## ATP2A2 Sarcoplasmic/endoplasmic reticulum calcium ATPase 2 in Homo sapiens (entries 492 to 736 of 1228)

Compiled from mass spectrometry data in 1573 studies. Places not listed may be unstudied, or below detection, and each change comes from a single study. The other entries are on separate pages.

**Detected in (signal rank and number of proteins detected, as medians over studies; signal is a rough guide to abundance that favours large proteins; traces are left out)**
AML cells	#540 of 5800 (4 studies, 200 to 1800)
HEK293A cells	#470 of 4400 (1 study)
pheochromocytoma cells	#430 of 3600 (1 study)
SK-N-SH cells	#410 of 3300 (1 study)
LNCaP-abl cells	#310 of 1900 (1 study)
umbilical vein endothelial cells	#460 of 4100 (6 studies, 330 to 1500)
thyroid	#320 of 1900 (1 study)
NB4 cells	#500 of 4900 (2 studies, 230 to 780)
WPMY-1 cells	#400 of 3100 (1 study)
mitral valve	#310 of 1900 (2 studies, 250 to 370)
EOL-1 cells	#550 of 5900 (1 study)
PL45 cells	#360 of 2500 (1 study)
iPSC-derived neurons	#600 of 6800 (6 studies, 280 to 930)
LN-229 cells	#320 of 2000 (2 studies, 240 to 410)
SK-N-BE(2)-C cells	#500 of 4700 (1 study)
dermal lymphatic endothelial cells	#500 of 4600 (1 study)
HSC-6 cells	#420 of 3200 (1 study)
iPSC-derived cardiomyocyte differentiation culture	#480 of 4400 (1 study)
microglia	#620 of 7200 (1 study)
A1847 cells	#490 of 4400 (1 study)
endometrial organoids	#240 of 1100 (1 study)
HEK293T cells (Homo sapiens with Human immunodeficiency virus 2)	#210 of 810 (1 study)
SW620 cells	#530 of 5000 (6 studies, 300 to 840)
U251 cells	#550 of 5400 (3 studies, 500 to 580)
KG-1a cells	#570 of 6000 (1 study)
tonsil	#450 of 3600 (2 studies, 370 to 520)
oral squamous cell carcinoma	#500 of 4600 (1 study)
NT2 cells	#580 of 6100 (2 studies, 450 to 720)
colorectal adenoma	#540 of 5200 (2 studies, 460 to 610)
BT-20 cells	#580 of 6000 (2 studies, 92 to 1100)
H1299 cells	#640 of 7300 (3 studies, 560 to 680)
anterior lens capsule	#550 of 5500 (1 study)
T-ALL cells	#520 of 4800 (2 studies, 460 to 580)
urinary bladder	#420 of 3100 (2 studies, 370 to 460)
HL-60 cells	#520 of 4800 (4 studies, 170 to 950)
C1R cells	#360 of 2200 (1 study)
lung fibroblasts on scaffold	#150 of 390 (1 study)
H4 neuroglioma cells	#450 of 3500 (1 study)
peripheral blood mononuclear cells	#590 of 5900 (5 studies, 220 to 1100)
skin-derived mast cells	#490 of 4100 (1 study)
anus	#390 of 2600 (1 study)
maternal-fetal contact region	#270 of 1200 (1 study)
pancreatic cancer cells	#610 of 6300 (3 studies, 220 to 1000)
LGG275 astrocytoma cells	#560 of 5300 (1 study)
NCI-H1975 cells	#580 of 5500 (2 studies, 360 to 790)
epidermis	#300 of 1400 (4 studies, 160 to 820)
OCI-AML3 cells	#510 of 4300 (3 studies, 480 to 730)
U1 cells (Homo sapiens with Human immunodeficiency virus 1)	#630 of 6400 (1 study)
K562 cells	#610 of 6000 (22 studies, middle half 400 to 1000)
myotubes	#390 of 2500 (3 studies, 360 to 900)
Panc-1 cells	#600 of 5900 (7 studies, 23 to 840)
A2780 cells	#670 of 7300 (3 studies, 640 to 2400)
aortic smooth muscle cells	#570 of 5300 (1 study)
A549-ACE2 cells (Homo sapiens with Severe acute respiratory syndrome-related coronavirus)	#590 of 5700 (1 study)
testicular peritubular cells	#400 of 2600 (2 studies, 370 to 430)
breast tumor	#480 of 3700 (8 studies, middle half 340 to 760)
double-positive cells	#600 of 5800 (1 study)
prostate tumor orthograft (Homo sapiens with Mus musculus)	#430 of 3000 (1 study)
cerebellar cortex	#310 of 1500 (1 study)
THP-1 cells	#540 of 4600 (18 studies, middle half 330 to 730)
gastric tumor stroma	#310 of 1500 (1 study)
HUVEC	#620 of 6000 (7 studies, 99 to 810)
U2OS cells	#590 of 5400 (17 studies, middle half 340 to 900)
podocytes	#420 of 2700 (2 studies, 190 to 640)
liver metastasis	#680 of 7000 (1 study)
MelJuSo cells	#570 of 5000 (2 studies, 200 to 950)
IGROV1 cells	#580 of 5200 (1 study)
hepatocytes	#480 of 3500 (7 studies, 200 to 1300)
gastric tumor tissue	#310 of 1500 (1 study)
bone marrow mesenchymal stromal cells	#560 of 4800 (2 studies, 500 to 630)
jejunal enterocytes	#640 of 6200 (1 study)
lung	#460 of 3200 (10 studies, middle half 350 to 560)
ES-2 cells	#570 of 4800 (1 study)
pluripotent stem cell-derived neurons	#520 of 4100 (1 study)
motor cortex	#460 of 3000 (1 study)
midbrain organoids	#540 of 4400 (2 studies, 280 to 810)
esophagus	#430 of 2800 (6 studies, 150 to 640)
trophectoderm-like cells	#770 of 8600 (1 study)
sonicate fluid	#440 of 2700 (1 study)
CD4+ T cells	#600 of 5200 (4 studies, 280 to 1600)
BLM cells	#740 of 7700 (1 study)
iPSC-derived dopaminergic neurons	#780 of 8800 (1 study)
mature scar	#320 of 1400 (1 study)
HEK293T cells	#590 of 4900 (49 studies, middle half 420 to 820)
cerebral organoids	#640 of 5700 (8 studies, middle half 290 to 1100)
high-grade glioma	#490 of 3500 (2 studies, 440 to 550)
OCI-AML2 cells	#610 of 5200 (2 studies, 470 to 760)
brown adipocytes	#470 of 3100 (1 study)
intervertebral disc (Homo sapiens with Mycobacterium tuberculosis)	#320 of 1400 (1 study)
brain endothelial cells	#780 of 8500 (1 study)
QBI-293 cells	#710 of 7000 (1 study)
intermediate monocytes	#550 of 4100 (1 study)
lung microvascular endothelial cells	#580 of 4600 (1 study)
THP-1 cells (Homo sapiens with Semliki Forest virus)	#600 of 4900 (1 study)
SK-OV-3 cells	#570 of 4400 (4 studies, 400 to 1000)
head and neck squamous cell carcinoma tumor	#820 of 9200 (1 study)
myoblasts	#440 of 2700 (2 studies, 430 to 460)
astrocytes	#540 of 4000 (3 studies, 130 to 630)
brainstem	#540 of 4000 (1 study)
colon submucosa/wall	#470 of 3000 (1 study)
WM-266-4 cells	#430 of 2500 (1 study)
lung endothelial cells	#800 of 8500 (1 study)
Huh7 cells (Homo sapiens with Zika virus)	#370 of 1800 (1 study)
liver	#590 of 4700 (21 studies, middle half 460 to 680)
OMM2.5 cells	#500 of 3400 (1 study)
endothelial colony forming cells	#790 of 8300 (1 study)
uterosacral ligament	#260 of 870 (1 study)
Hs 766T cells	#460 of 2700 (1 study)
SK-MEL-147 cells	#780 of 8000 (1 study)
SQ20B cells	#500 of 3200 (1 study)
HFF-1 cells	#600 of 4700 (4 studies, 220 to 670)
SNU-387 cells	#700 of 6300 (2 studies, 450 to 950)
neuroepithelial stem cells	#500 of 3200 (1 study)
EA.hy926 cells	#780 of 7900 (2 studies, 420 to 1100)
H460 cells	#610 of 4800 (2 studies, 460 to 760)
frontal cortex	#530 of 3500 (6 studies, 210 to 1100)
kidney endothelial cells	#820 of 8500 (1 study)
RPE1 cells	#490 of 3000 (5 studies, 330 to 900)
cytotrophoblast progenitor cells	#480 of 2900 (1 study)
T cells	#570 of 4000 (7 studies, 380 to 1400)
neurons	#680 of 5800 (1 study)
ascending colon	#430 of 2300 (1 study)
U-87 MG cells	#650 of 5200 (4 studies, 400 to 830)
Huh7 cells (Homo sapiens with Poliovirus)	#380 of 1800 (1 study)
luminal progenitor cells	#700 of 5800 (1 study)
HCC38 cells	#280 of 960 (1 study)
colon	#610 of 4300 (8 studies, middle half 450 to 690)
lung alveoli	#380 of 1700 (1 study)
bronchoalveolar lavage fluid	#630 of 4600 (1 study)
monocytes (Homo sapiens with Zika virus)	#500 of 2800 (1 study)
liver microtissues	#340 of 1300 (1 study)
glomerulus	#400 of 1900 (3 studies, 360 to 990)
KURAMOCHI cells	#670 of 5100 (1 study)
CaOV3 cells	#670 of 5000 (1 study)
primary hepatocytes	#660 of 4900 (3 studies, 610 to 680)
HT-1080 cells	#650 of 4600 (4 studies, 130 to 950)
ChiPS4 cells	#590 of 3900 (1 study)
infrarenal aorta	#460 of 2300 (1 study)
UMRC-2 cells	#470 of 2400 (1 study)
VL-17A cells	#750 of 6100 (1 study)
CD34+ bone marrow cells	#610 of 4100 (1 study)
OVCAR-8 cells	#620 of 4100 (2 studies, 540 to 690)
brainstem organoids	#530 of 3000 (1 study)
dermal microvascular endothelial cells	#790 of 6700 (2 studies, 170 to 1400)
cerebral thrombus	#220 of 530 (1 study)
iPSC-derived microglia	#670 of 4800 (4 studies, 130 to 690)
pancreatic tumor stroma	#420 of 1900 (1 study)
MCF7-TR cells	#350 of 1300 (1 study)
mature monocyte-derived dendritic cells (Homo sapiens with human herpesvirus 2)	#600 of 3800 (1 study)
melanoma	#840 of 7300 (3 studies, 330 to 1000)
OV81.2 cells	#830 of 7200 (1 study)
IMR-32 cells	#550 of 3200 (1 study)
diffuse intrinsic pontine glioma cells	#500 of 2600 (1 study)
Jurkat cells	#760 of 5900 (16 studies, middle half 490 to 940)
frontal lobe	#540 of 3000 (1 study)
pancreatic stroma	#450 of 2000 (1 study)
NCI-H2030 cells	#750 of 5600 (2 studies, 730 to 780)
cortical plate	#510 of 2600 (1 study)
dorsolateral prefrontal cortex	#540 of 2800 (1 study)
retina	#650 of 4100 (2 studies, 330 to 960)
epidermal keratinocytes	#550 of 2900 (3 studies, 120 to 1100)
H1688 cells	#470 of 2200 (1 study)
blood	#600 of 3400 (1 study)
BEAS-2B cells	#510 of 2500 (3 studies, 150 to 800)
gastric tumor tissue immune cells	#420 of 1600 (1 study)
endometrial stromal cells	#370 of 1300 (1 study)
MV4-11 cells	#820 of 6300 (6 studies, 440 to 1100)
lung airway cells	#400 of 1500 (1 study)
Ramos cells	#700 of 4500 (5 studies, 310 to 860)
HaCaT cells (Homo sapiens with Human alphaherpesvirus 1)	#790 of 5800 (1 study)
meninges	#550 of 2800 (2 studies, 180 to 920)
DAOY cells	#810 of 5900 (2 studies, 790 to 830)
brain parenchyma	#250 of 570 (1 study)
MO3.13 cells	#430 of 1700 (3 studies, 220 to 440)
visceral adipose tissue	#500 of 2300 (3 studies, 420 to 900)
pancreatic cancer cell lines	#620 of 3500 (1 study)
monocyte-derived mature dendritic cells (Homo sapiens with Human alphaherpesvirus 2)	#660 of 3900 (1 study)
MEG-01 cells	#900 of 7300 (2 studies, 690 to 1100)
monocytes	#570 of 2900 (4 studies, 510 to 760)
QH cells	#640 of 3500 (1 study)
leukemic stem/progenitor cells	#950 of 7800 (1 study)
skin tumor	#870 of 6500 (1 study)
SW48 cells	#630 of 3400 (1 study)
low-density neutrophils	#620 of 3200 (1 study)
epithelial cells	#580 of 2900 (1 study)
HK-2 cells	#740 of 4600 (2 studies, 530 to 950)
BT12 cells	#530 of 2400 (1 study)
OVSAHO cells	#780 of 5000 (1 study)
LN-18 cells	#520 of 2300 (1 study)
kidney tubules	#780 of 5000 (1 study)
cortical neurons	#510 of 2200 (1 study)
MM.1S cells	#830 of 5600 (8 studies, middle half 600 to 1100)
activated CD4+ T cells	#650 of 3400 (1 study)
hESC-derived organoids	#940 of 7200 (1 study)
HaCaT cells	#630 of 3200 (8 studies, middle half 550 to 790)
KGN cells	#710 of 4100 (3 studies, 410 to 740)
U937 cells	#820 of 5400 (6 studies, 520 to 1700)
meningioma	#450 of 1600 (2 studies, 370 to 530)
colon organoids	#650 of 3300 (3 studies, 240 to 1300)
NCH82 cells	#580 of 2600 (1 study)
AMO-1 cells	#710 of 3900 (2 studies, 410 to 1000)
hepatocyte spheroids	#650 of 3200 (3 studies, 440 to 1200)
HMy2.C1R cells	#1000 of 7700 (1 study)
mobilized peripheral blood CD34+ cells	#1000 of 8300 (1 study)
THP-1 macrophages (Homo sapiens with Vaccinia virus)	#980 of 7200 (1 study)
embryo	#400 of 1200 (1 study)
HFF-1 cells (Homo sapiens with Monkeypox virus)	#640 of 3000 (1 study)
H9 embryonic stem cells	#780 of 4600 (1 study)
jejunal mucosa	#930 of 6400 (1 study)
carotid atherosclerotic plaque	#640 of 3000 (2 studies, 260 to 1000)
SK-MEL-239 cells	#790 of 4700 (1 study)
EGI-1 cells	#890 of 5800 (1 study)
AML blasts	#890 of 5800 (2 studies, 620 to 1200)
SK-BR-3 cells	#870 of 5600 (3 studies, 500 to 1600)
OPM-2 cells	#1100 of 8100 (1 study)
alveolar type 2 epithelial cells	#600 of 2600 (1 study)
SK-HEP-1 cells	#710 of 3600 (1 study)
pancreatic ductal adenocarcinoma xenograft (Homo sapiens with Mus musculus)	#620 of 2800 (1 study)
skin	#690 of 3400 (11 studies, middle half 420 to 830)
HCC1937 cells	#750 of 4100 (1 study)
tumor-associated macrophages	#810 of 4700 (2 studies, 130 to 1500)
HepaRG cells	#560 of 2200 (3 studies, 410 to 560)
femoral artery	#720 of 3600 (1 study)
C3A cells	#700 of 3400 (1 study)
CD8+ T cells	#580 of 2400 (4 studies, 510 to 1300)
SKM-1 cells	#930 of 6000 (1 study)
amniotic fluid cells	#620 of 2700 (1 study)
type 2 skeletal muscle fibers	#530 of 1900 (1 study)
blastocyst	#920 of 5800 (1 study)
stem cell-derived islets	#830 of 4700 (1 study)
esophageal epithelium	#600 of 2500 (1 study)
kidney	#730 of 3600 (6 studies, 430 to 1700)
sensorimotor cortex	#700 of 3200 (1 study)
NLF cells	#740 of 3600 (1 study)
monocyte-derived mature dendritic cells	#780 of 3900 (1 study)
LP-1 cells	#1100 of 8100 (1 study)
ventricular zone	#630 of 2600 (1 study)
appendix	#560 of 2000 (1 study)
SEM cells	#1100 of 8100 (1 study)
thyroid gland	#790 of 4000 (3 studies, 640 to 890)
B cells	#680 of 2900 (3 studies, 380 to 1900)
brain organoids (Homo sapiens with Oropouche virus)	#910 of 5200 (1 study)
coronary artery endothelial cells	#700 of 3100 (3 studies, 230 to 870)
bone marrow stromal cells	#670 of 2800 (2 studies, 630 to 720)
glomeruli	#790 of 3800 (2 studies, 510 to 1100)